Arabidopsis thaliana F12M16.29 (At1g53400) [Q9MAG2]

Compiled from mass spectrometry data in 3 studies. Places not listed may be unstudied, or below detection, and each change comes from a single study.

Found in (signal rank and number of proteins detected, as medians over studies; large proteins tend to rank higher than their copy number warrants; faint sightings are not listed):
  seedling; #3800 of 5800 (1 study)
  seed; #5200 of 7800 (1 study)
  whole plant; #7200 of 10000 (1 study)